# Tasor2 (Transcription activation suppressor family member 2) in Rattus norvegicus [A0A8I5ZTT1]

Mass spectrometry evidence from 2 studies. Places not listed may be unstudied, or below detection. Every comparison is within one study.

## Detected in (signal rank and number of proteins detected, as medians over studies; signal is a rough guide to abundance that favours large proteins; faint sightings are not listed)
* INS-1E cells — no. 4300 of 10000 (1 study)
* INS-1 cells — no. 3100 of 5000 (1 study)

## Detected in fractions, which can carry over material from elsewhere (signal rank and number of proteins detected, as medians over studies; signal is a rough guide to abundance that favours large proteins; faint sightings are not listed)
* INS-1E cells, nucleus — no. 1300 of 9300 (1 study)

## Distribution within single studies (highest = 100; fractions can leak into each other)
* fractions of INS-1E cells: nucleus 100, membranes 16, whole 13

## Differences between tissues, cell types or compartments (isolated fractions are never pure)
* nucleus vs total lysate, in Rattus norvegicus INS-1E cells: 7× higher (n=3)